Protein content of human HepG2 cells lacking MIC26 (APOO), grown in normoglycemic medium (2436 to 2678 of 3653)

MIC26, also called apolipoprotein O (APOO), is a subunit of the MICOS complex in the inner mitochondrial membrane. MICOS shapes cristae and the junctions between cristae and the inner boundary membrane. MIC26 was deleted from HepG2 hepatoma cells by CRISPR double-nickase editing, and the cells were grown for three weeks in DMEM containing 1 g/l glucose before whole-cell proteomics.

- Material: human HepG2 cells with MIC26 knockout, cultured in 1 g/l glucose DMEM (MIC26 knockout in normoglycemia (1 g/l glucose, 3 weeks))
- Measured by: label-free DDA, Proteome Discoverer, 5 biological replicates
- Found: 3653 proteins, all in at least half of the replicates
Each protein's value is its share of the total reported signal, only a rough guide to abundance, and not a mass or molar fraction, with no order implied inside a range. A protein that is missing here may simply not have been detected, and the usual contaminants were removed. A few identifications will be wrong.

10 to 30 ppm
- ADISSP
- AIP
- AKAP12
- ALAD
- ALDH1A2
- ANAPC1
- ANKHD1
- APOOL
- APP
- ARAP1
- ARHGAP18
- ARL6IP5
- ASF1A
- ASS1
- ATP13A1
- ATP2B2
- ATP6V0C
- BCAS2
- BMS1
- BPHL
- BROX
- C2
- CAPG
- CAPN7
- CAPNS1
- CBR4
- CCDC86
- CCPG1
- CD276
- CHAMP1
- CHMP4A
- CHMP5
- CKB
- CLMN
- CLPB
- COG3
- COG7
- CPSF3
- CRELD1
- CRNKL1
- CSNK1A1
- CTSL
- CUL3
- CUL4A
- CYP20A1
- CYRIB
- DCAF13
- DDX19B
- DDX28
- DERL1
- DIDO1
- DMAC2L
- DMD
- DNMT3A
- DYNLL1
- DYNLL2
- EGFR
- EIF2B2
- EIF2B5
- ENDOD1
- ENTPD5
- EPDR1
- EPN1
- ERGIC1
- EXOC2
- EXOSC2
- FAM120A
- FAM8A1
- FAT1
- FKBP8
- FMR1
- FTO
- GATC
- GBF1
- GINS3
- GLT8D1
- GOLT1B
- GON7
- GPATCH1
- GPKOW
- GPS1
- GTF3C3
- HPRT1
- ITGA6
- IWS1
- KIAA0319L
- KIF13B
- KRR1
- LAS1L
- LDLR
- LOX
- LRWD1
- LSM5
- LYPLA1
- MAN1B1
- MAN2A1
- MAP2K3
- MAP7D2
- METAP1
- METTL3
- MICOS13
- MIEN1
- MPP7
- MRPL22
- MRPL53
- MRPS16
- MRPS5
- MSI2
- NAA30
- NDRG3
- NDUFA6
- NEK9
- NELFB
- NELFCD
- NGDN
- NKAP
- NLN
- NOL10
- NOL9
- NOP14
- NT5C2
- NT5DC3
- NTMT1
- NTPCR
- NUDT19
- NUP85
- OXCT1
- PAFAH1B1
- PALM2AKAP2
- PCM1
- PEX13
- PLAA
- POLR1D
- POLR2H
- PPA2
- PPHLN1
- PPME1
- PPP1R10
- PPP1R14B
- PPP2R2A
- PRCP
- PRPF38A
- PTBP3
- PTPA
- QSOX2
- RABL6
- RBM19
- RBMS1
- RBX1
- RFC5
- RGN
- RIF1
- RIMOC1
- RNASET2
- RRP8
- RSL24D1
- SCAMP1
- SCARB2
- SEC61A1
- SEH1L
- SEL1L
- SEZ6L2
- SF3B5
- SGPL1
- SHMT1
- SIRT3
- SIRT5
- SKIC8
- SLC12A9
- SLC1A4
- SLC25A12
- SLC33A1
- SLC35F6
- SMARCB1
- SMC6
- SMS
- SORBS1
- SORL1
- SPOUT1
- SPRY4
- SSR2
- STRN3
- STXBP4
- SUGP2
- SUPT4H1
- SYAP1
- TAP1
- TAPBP
- TAX1BP3
- THOC6
- TMEM165
- TMEM177
- TMEM209
- TNS2
- TNS3
- TOP2B
- TPD52
- TRIP10
- TTC1
- U2AF1
- UAP1
- UAP1L1
- UBA5
- UBE2O
- UBQLN4
- UBXN1
- UFM1
- UGT2B4
- UNG
- USP15
- USP9X
- UTP3
- VASN
- XRCC1
- YIPF3
- YKT6
- YTHDF3
- ZC3H4
- ZC3HAV1L
- ZMYND8
- ZW10

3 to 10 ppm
- ABRAXAS2
- AP1S1
- C4BPA
- CASC3
- CCS
- CEP170
- FAM98A
- HAAO
- LSM1
- MAP2K4
- MBNL2
- NAXE
- NMNAT1
- PLS1
- RABEPK
- RETREG3
- SDF2
- SLC25A15
- STX10
- TARS2
- TRIM24
- YIPF5